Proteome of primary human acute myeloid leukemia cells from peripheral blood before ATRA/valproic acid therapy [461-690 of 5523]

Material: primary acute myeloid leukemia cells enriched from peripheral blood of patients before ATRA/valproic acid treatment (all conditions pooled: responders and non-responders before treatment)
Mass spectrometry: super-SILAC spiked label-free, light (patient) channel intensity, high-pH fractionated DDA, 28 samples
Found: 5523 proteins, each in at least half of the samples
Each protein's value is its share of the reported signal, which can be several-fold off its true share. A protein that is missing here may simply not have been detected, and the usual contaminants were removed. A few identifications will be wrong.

Eukaryotic translation initiation factor 3 subunit B (EIF3B) [P55884]: 370 ppm; Coatomer subunit gamma-1 (COPG1) [Q9Y678]: 370 ppm; KH domain-containing, RNA-binding, signal transduction-associated protein 1 (KHDRBS1) [Q07666]: 370 ppm; Elongation factor 1-delta (EEF1D) [P29692]: 370 ppm; Large ribosomal subunit protein eL24 (RPL24) [P83731]: 370 ppm; PRA1 family protein 3 (ARL6IP5) [O75915]: 370 ppm; Medium-chain specific acyl-CoA dehydrogenase, mitochondrial (ACADM) [P11310]: 360 ppm; Thioredoxin (TXN) [P10599]: 360 ppm; Small nuclear ribonucleoprotein E (SNRPE) [P62304]: 360 ppm; Protein PML (PML) [P29590]: 360 ppm; Sarcoplasmic/endoplasmic reticulum calcium ATPase 3 (ATP2A3) [Q93084]: 360 ppm; Neutrophil defensin 1 (DEFA1) [P59665]: 360 ppm, detected in 24 of 28; ATP-dependent RNA helicase DDX3X (DDX3X) [O00571]: 360 ppm; Aspartate--tRNA ligase, cytoplasmic (DARS1) [P14868]: 360 ppm; C-1-tetrahydrofolate synthase, cytoplasmic (MTHFD1) [P11586]: 360 ppm; General transcription factor II-I (GTF2I) [P78347]: 360 ppm; Dihydrolipoyllysine-residue succinyltransferase component of 2-oxoglutarate dehydrogenase complex, mitochondrial (DLST) [P36957]: 360 ppm; Cytochrome c oxidase subunit 4 isoform 1, mitochondrial (COX4I1) [P13073]: 350 ppm; Filamin-B (FLNB) [O75369]: 350 ppm; DAZ-associated protein 1 (DAZAP1) [Q96EP5]: 350 ppm; Saccharopine dehydrogenase-like oxidoreductase (SCCPDH) [Q8NBX0]: 350 ppm; Heat shock 70 kDa protein 6 (HSPA6) [P17066]: 350 ppm; Atlastin-3 (ATL3) [Q6DD88]: 350 ppm; Protein unc-13 homolog D (UNC13D) [Q70J99]: 350 ppm; DNA replication licensing factor MCM5 (MCM5) [P33992]: 350 ppm; Paraspeckle component 1 (PSPC1) [Q8WXF1]: 350 ppm; Proteasome subunit alpha type-1 (PSMA1) [P25786]: 350 ppm.
Persulfide dioxygenase ETHE1, mitochondrial (ETHE1) [O95571]: 350 ppm; H/ACA ribonucleoprotein complex subunit DKC1 (DKC1) [O60832]: 350 ppm; Torsin-1A-interacting protein 1 (TOR1AIP1) [Q5JTV8]: 350 ppm; Acetyl-coenzyme A transporter 1 (SLC33A1) [O00400]: 350 ppm; Guanine nucleotide-binding protein G(I)/G(S)/G(T) subunit beta-1 (GNB1) [P62873]: 340 ppm; AP-2 complex subunit alpha-1 (AP2A1) [O95782]: 340 ppm; Lysosome-associated membrane glycoprotein 1 (LAMP1) [P11279]: 340 ppm; Aldehyde dehydrogenase, mitochondrial (ALDH2) [P05091]: 340 ppm; Histone deacetylase 1 (HDAC1) [Q13547]: 340 ppm; Lysosome-associated membrane glycoprotein 2 (LAMP2) [P13473]: 340 ppm; Sister chromatid cohesion protein PDS5 homolog B (PDS5B) [Q9NTI5]: 340 ppm; 2-oxoglutarate dehydrogenase complex component E1 (OGDH) [Q02218]: 340 ppm; Cullin-associated NEDD8-dissociated protein 1 (CAND1) [Q86VP6]: 340 ppm; Small ribosomal subunit protein eS28 (RPS28) [P62857]: 340 ppm; Tyrosine-protein phosphatase non-receptor type 6 (PTPN6) [P29350]: 340 ppm; Extended synaptotagmin-2 (ESYT2) [A0FGR8]: 340 ppm; Ribosomal L1 domain-containing protein 1 (RSL1D1) [O76021]: 340 ppm; Actin-related protein 2/3 complex subunit 5 (ARPC5) [O15511]: 340 ppm; V-type proton ATPase catalytic subunit A (ATP6V1A) [P38606]: 340 ppm; ATP synthase peripheral stalk subunit b, mitochondrial (ATP5PB) [P24539]: 340 ppm; Proliferating cell nuclear antigen (PCNA) [P12004]: 340 ppm; Fatty acid synthase (FASN) [P49327]: 330 ppm; Thioredoxin domain-containing protein 5 (TXNDC5) [Q8NBS9]: 330 ppm; Copine-3 (CPNE3) [O75131]: 330 ppm; Stomatin-like protein 2, mitochondrial (STOML2) [Q9UJZ1]: 330 ppm; Small ribosomal subunit protein eS25 (RPS25) [P62851]: 330 ppm; Heat shock 70 kDa protein 4 (HSPA4) [P34932]: 330 ppm.
Coronin-1C (CORO1C) [Q9ULV4]: 330 ppm; Large ribosomal subunit protein uL24 (RPL26) [P61254]: 320 ppm; HLA class II histocompatibility antigen, DRB1 beta chain (HLA-DRB1) [P01911]: 320 ppm; Valine--tRNA ligase (VARS1) [P26640]: 320 ppm; E3 SUMO-protein ligase RanBP2 (RANBP2) [P49792]: 320 ppm; Leucine-rich repeat-containing protein 59 (LRRC59) [Q96AG4]: 320 ppm; Small ribosomal subunit protein uS10 (RPS20) [P60866]: 320 ppm; Ubiquitin carboxyl-terminal hydrolase 7 (USP7) [Q93009]: 320 ppm; ELAV-like protein 1 (ELAVL1) [Q15717]: 320 ppm; AP-2 complex subunit beta (AP2B1) [P63010]: 310 ppm; SERPINE1 mRNA-binding protein 1 (SERBP1) [Q8NC51]: 310 ppm; Large ribosomal subunit protein uL15 (RPL27A) [P46776]: 310 ppm; HLA class I histocompatibility antigen, B alpha chain (HLA-B) [P01889]: 310 ppm; Palmitoyl-protein thioesterase 1 (PPT1) [P50897]: 310 ppm; Glia maturation factor gamma (GMFG) [O60234]: 310 ppm; Dynamin-like GTPase OPA1, mitochondrial (OPA1) [O60313]: 310 ppm; ATP synthase F(0) complex subunit f, mitochondrial (ATP5MF) [P56134]: 310 ppm; Synaptic vesicle membrane protein VAT-1 homolog (VAT1) [Q99536]: 310 ppm; Nucleolar RNA helicase 2 (DDX21) [Q9NR30]: 310 ppm; Splicing factor 1 (SF1) [Q15637]: 310 ppm; Non-histone chromosomal protein HMG-17 (HMGN2) [P05204]: 300 ppm, detected in 27 of 28; 5'-3' exoribonuclease 2 (XRN2) [Q9H0D6]: 300 ppm; Mannosyl-oligosaccharide glucosidase (MOGS) [Q13724]: 300 ppm; Cytosol aminopeptidase (LAP3) [P28838]: 300 ppm; Importin-5 (IPO5) [O00410]: 300 ppm; Apoptosis inhibitor 5 (API5) [Q9BZZ5]: 300 ppm; Host cell factor 1 (HCFC1) [P51610]: 300 ppm.
Endoplasmic reticulum resident protein 44 (ERP44) [Q9BS26]: 300 ppm; U2 snRNP-associated SURP motif-containing protein (U2SURP) [O15042]: 300 ppm; Membrane-bound acylglycerophosphatidylinositol O-acyltransferase MBOAT7 (MBOAT7) [Q96N66]: 300 ppm; Metastasis-associated protein MTA2 (MTA2) [O94776]: 300 ppm; Rho GTPase-activating protein 1 (ARHGAP1) [Q07960]: 300 ppm; Eukaryotic translation initiation factor 3 subunit C (EIF3C/EIF3CL) [Q99613]: 300 ppm; Beta-hexosaminidase subunit beta (HEXB) [P07686]: 300 ppm; Small nuclear ribonucleoprotein Sm D2 (SNRPD2) [P62316]: 290 ppm; NPC intracellular cholesterol transporter 2 (NPC2) [P61916]: 290 ppm; RNA-binding protein 14 (RBM14) [Q96PK6]: 290 ppm; Unconventional myosin-XVIIIa (MYO18A) [Q92614]: 290 ppm; Bifunctional purine biosynthesis protein ATIC (ATIC) [P31939]: 290 ppm; Programmed cell death protein 4 (PDCD4) [Q53EL6]: 290 ppm; Single-stranded DNA-binding protein, mitochondrial (SSBP1) [Q04837]: 290 ppm; Thrombospondin-1 (THBS1) [P07996]: 290 ppm; CUGBP Elav-like family member 2 (CELF2) [O95319]: 290 ppm; Reticulon-4 (RTN4) [Q9NQC3]: 290 ppm; Proteasome subunit alpha type-7 (PSMA7) [O14818]: 290 ppm; Cathepsin B (CTSB) [P07858]: 290 ppm; Large ribosomal subunit protein eL20 (RPL18A) [Q02543]: 290 ppm; Small ribosomal subunit protein uS19 (RPS15) [P62841]: 290 ppm; Pyruvate dehydrogenase E1 component subunit alpha, somatic form, mitochondrial (PDHA1) [P08559]: 290 ppm; Dynein light chain 1, cytoplasmic (DYNLL1) [P63167]: 290 ppm; Transmembrane emp24 domain-containing protein 10 (TMED10) [P49755]: 290 ppm; Transcriptional activator Myb (MYB) [P10242]: 290 ppm, detected in 22 of 28; Estradiol 17-beta-dehydrogenase 11 (HSD17B11) [Q8NBQ5]: 290 ppm; Eukaryotic translation initiation factor 3 subunit D (EIF3D) [O15371]: 290 ppm.
Hemoglobin subunit gamma-1 (HBG1) [P69891]: 290 ppm, detected in 25 of 28; Sister chromatid cohesion protein PDS5 homolog A (PDS5A) [Q29RF7]: 280 ppm; SWI/SNF-related matrix-associated actin-dependent regulator of chromatin subfamily A member 2 (SMARCA2) [P51531]: 280 ppm; RNA transcription, translation and transport factor protein (RTRAF) [Q9Y224]: 280 ppm; Rho-related GTP-binding protein RhoG (RHOG) [P84095]: 280 ppm; Small ribosomal subunit protein eS26 (RPS26/RPS26P11) [P62854]: 280 ppm; Bactericidal permeability-increasing protein (BPI) [P17213]: 280 ppm, detected in 25 of 28; RNA-binding protein 3 (RBM3) [P98179]: 280 ppm; Vesicle-associated membrane protein-associated protein A (VAPA) [Q9P0L0]: 280 ppm; Histone H1.0 (H1-0) [P07305]: 280 ppm; Ras-related protein Rab-27A (RAB27A) [P51159]: 280 ppm; Cell division cycle 5-like protein (CDC5L) [Q99459]: 280 ppm; Large ribosomal subunit protein eL28 (RPL28) [P46779]: 280 ppm; Isocitrate dehydrogenase [NADP] cytoplasmic (IDH1) [O75874]: 280 ppm; Regulator of chromosome condensation (RCC1) [P18754]: 280 ppm; Eukaryotic translation initiation factor 2 subunit 3 (EIF2S3/EIF2S3B) [P41091]: 270 ppm; Isoleucine--tRNA ligase, mitochondrial (IARS2) [Q9NSE4]: 270 ppm; Peptidyl-prolyl cis-trans isomerase FKBP5 (FKBP5) [Q13451]: 270 ppm; Protein ERGIC-53 (LMAN1) [P49257]: 270 ppm; Dihydrolipoyllysine-residue acetyltransferase component of pyruvate dehydrogenase complex, mitochondrial (DLAT) [P10515]: 270 ppm; 14-3-3 protein eta (YWHAH) [Q04917]: 270 ppm; Hsc70-interacting protein (ST13/ST13P4) [P50502]: 270 ppm; Cell division cycle and apoptosis regulator protein 1 (CCAR1) [Q8IX12]: 270 ppm; Phosphopentomutase (PGM2) [Q96G03]: 270 ppm; Elongation factor 1-beta (EEF1B2) [P24534]: 270 ppm; Cytochrome c oxidase subunit 6B1 (COX6B1) [P14854]: 270 ppm; Dihydropyrimidinase-related protein 2 (DPYSL2) [Q16555]: 270 ppm.
Septin-2 (SEPTIN2) [Q15019]: 260 ppm; Apoptotic chromatin condensation inducer in the nucleus (ACIN1) [Q9UKV3]: 260 ppm; 26S proteasome non-ATPase regulatory subunit 2 (PSMD2) [Q13200]: 260 ppm; Carbonic anhydrase 2 (CA2) [P00918]: 260 ppm; Bifunctional phosphoribosylaminoimidazole carboxylase/phosphoribosylaminoimidazole succinocarboxamide synthetase (PAICS) [P22234]: 260 ppm; Inorganic pyrophosphatase 2, mitochondrial (PPA2) [Q9H2U2]: 260 ppm; Glyoxylate reductase/hydroxypyruvate reductase (GRHPR) [Q9UBQ7]: 260 ppm; Serine/arginine-rich splicing factor 9 (SRSF9) [Q13242]: 260 ppm; Transmembrane protein 43 (TMEM43) [Q9BTV4]: 260 ppm; Proteasome subunit alpha type-2 (PSMA2) [P25787]: 260 ppm; Protein mago nashi homolog (MAGOH) [P61326]: 260 ppm; Cytochrome b-c1 complex subunit 7 (UQCRB) [P14927]: 260 ppm; Large ribosomal subunit protein eL15 (RPL15) [P61313]: 260 ppm; Nuclear pore complex protein Nup93 (NUP93) [Q8N1F7]: 260 ppm; Hsp90 co-chaperone Cdc37 (CDC37) [Q16543]: 260 ppm; Unconventional myosin-If (MYO1F) [O00160]: 260 ppm; Gamma-interferon-inducible lysosomal thiol reductase (IFI30) [P13284]: 260 ppm; Proteasome subunit alpha type-4 (PSMA4) [P25789]: 250 ppm; DnaJ homolog subfamily C member 8 (DNAJC8) [O75937]: 250 ppm; Mitotic checkpoint protein BUB3 (BUB3) [O43684]: 250 ppm; Vesicle-trafficking protein SEC22b (SEC22B) [O75396]: 250 ppm; Actin-related protein 2/3 complex subunit 4 (ARPC4) [P59998]: 250 ppm; V-type proton ATPase subunit B, brain isoform (ATP6V1B2) [P21281]: 250 ppm; RNA-binding protein EWS (EWSR1) [Q01844]: 250 ppm; Dynamin-2 (DNM2) [P50570]: 250 ppm; SAP domain-containing ribonucleoprotein (SARNP) [P82979]: 250 ppm; Band 3 anion transport protein (SLC4A1) [P02730]: 250 ppm, detected in 26 of 28.
Erlin-1 (ERLIN1) [O75477]: 250 ppm; Prostaglandin E synthase 3 (PTGES3) [Q15185]: 250 ppm; Programmed cell death 6-interacting protein (PDCD6IP) [Q8WUM4]: 250 ppm; Large ribosomal subunit protein eL19 (RPL19) [P84098]: 250 ppm; Cell division control protein 42 homolog (CDC42) [P60953]: 250 ppm; Protein LYRIC (MTDH) [Q86UE4]: 250 ppm; Inosine-5'-monophosphate dehydrogenase 2 (IMPDH2) [P12268]: 250 ppm; Clathrin light chain A (CLTA) [P09496]: 250 ppm; Large ribosomal subunit protein eL33 (RPL35A) [P18077]: 240 ppm; S-formylglutathione hydrolase (ESD) [P10768]: 240 ppm; Nuclear autoantigen Sp-100 (SP100) [P23497]: 240 ppm; Nuclear autoantigenic sperm protein (NASP) [P49321]: 240 ppm; Histone-binding protein RBBP7 (RBBP7) [Q16576]: 240 ppm; DNA repair protein RAD50 (RAD50) [Q92878]: 240 ppm; Dolichyl-diphosphooligosaccharide--protein glycosyltransferase subunit STT3A (STT3A) [P46977]: 240 ppm; Heterogeneous nuclear ribonucleoprotein H2 (HNRNPH2) [P55795]: 240 ppm; Ribosome-binding protein 1 (RRBP1) [Q9P2E9]: 240 ppm; U2 small nuclear ribonucleoprotein A' (SNRPA1) [P09661]: 240 ppm; Isocitrate dehydrogenase [NAD] subunit alpha, mitochondrial (IDH3A) [P50213]: 240 ppm; Eukaryotic translation initiation factor 3 subunit E (EIF3E) [P60228]: 240 ppm; Large ribosomal subunit protein eL34 (RPL34) [P49207]: 240 ppm; Adenosine 5'-monophosphoramidase HINT1 (HINT1) [P49773]: 240 ppm; Lysine--tRNA ligase (KARS1) [Q15046]: 240 ppm; Very-long-chain 3-oxoacyl-CoA reductase (HSD17B12) [Q53GQ0]: 230 ppm; Actin-related protein 2/3 complex subunit 3 (ARPC3) [O15145]: 230 ppm; Polyadenylate-binding protein 2 (PABPN1/BCL2L2) [Q86U42]: 230 ppm; Glycerol-3-phosphate dehydrogenase, mitochondrial (GPD2) [P43304]: 230 ppm.
Nucleolar and coiled-body phosphoprotein 1 (NOLC1) [Q14978]: 230 ppm; ADP-ribosylation factor-like protein 8B (ARL8B) [Q9NVJ2]: 230 ppm; Syntaxin-binding protein 2 (STXBP2) [Q15833]: 230 ppm; Large ribosomal subunit protein eL38 (RPL38) [P63173]: 230 ppm; Thyroid hormone receptor-associated protein 3 (THRAP3) [Q9Y2W1]: 230 ppm; Small ribosomal subunit protein uS12 (RPS23) [P62266]: 230 ppm; Malectin (MLEC) [Q14165]: 230 ppm; NADH dehydrogenase [ubiquinone] flavoprotein 1, mitochondrial (NDUFV1) [P49821]: 230 ppm; Inorganic pyrophosphatase (PPA1) [Q15181]: 230 ppm; Major vault protein (MVP) [Q14764]: 230 ppm; DNA-directed RNA polymerase II subunit RPB1 (POLR2A) [P24928]: 230 ppm; Heat shock protein 75 kDa, mitochondrial (TRAP1) [Q12931]: 230 ppm; RNA cytidine acetyltransferase (NAT10) [Q9H0A0]: 230 ppm; Macrophage migration inhibitory factor (MIF) [P14174]: 230 ppm; N-acetylglucosamine-6-sulfatase (GNS) [P15586]: 230 ppm; Surfeit locus protein 4 (SURF4) [O15260]: 230 ppm; RNA-binding protein 25 (RBM25) [P49756]: 230 ppm; Eukaryotic translation initiation factor 3 subunit F (EIF3F) [O00303]: 230 ppm; ADP-dependent glucokinase (ADPGK) [Q9BRR6]: 230 ppm; Eukaryotic translation initiation factor 3 subunit L (EIF3L) [Q9Y262]: 230 ppm; Ezrin (EZR) [P15311]: 230 ppm; 14-3-3 protein theta (YWHAQ) [P27348]: 230 ppm; Adenosylhomocysteinase (AHCY) [P23526]: 220 ppm; PC4 and SFRS1-interacting protein (PSIP1) [O75475]: 220 ppm; Eosinophil peroxidase (EPX) [P11678]: 220 ppm; Phosphatidylinositol-3-phosphatase SAC1 (SACM1L) [Q9NTJ5]: 220 ppm; C-terminal-binding protein 1 (CTBP1) [Q13363]: 220 ppm.
Programmed cell death protein 6 (PDCD6) [O75340]: 220 ppm; Lysosomal protective protein (CTSA) [P10619]: 220 ppm; Serine/arginine-rich splicing factor 6 (SRSF6) [Q13247]: 220 ppm; Replication protein A 70 kDa DNA-binding subunit (RPA1) [P27694]: 220 ppm; Dynamin-1-like protein (DNM1L) [O00429]: 220 ppm; Probable ATP-dependent RNA helicase DDX46 (DDX46) [Q7L014]: 220 ppm; ATPase family AAA domain-containing protein 3A (ATAD3A) [Q9NVI7]: 220 ppm; Eukaryotic translation initiation factor 4 gamma 1 (EIF4G1) [Q04637]: 220 ppm; Stalled ribosome sensor GCN1 (GCN1) [Q92616]: 220 ppm; Proteasome subunit alpha type-6 (PSMA6) [P60900]: 220 ppm; Complement component 1 Q subcomponent-binding protein, mitochondrial (C1QBP) [Q07021]: 220 ppm; TATA-binding protein-associated factor 2N (TAF15) [Q92804]: 220 ppm; ERO1-like protein alpha (ERO1A) [Q96HE7]: 220 ppm; Aminopeptidase N (ANPEP) [P15144]: 220 ppm.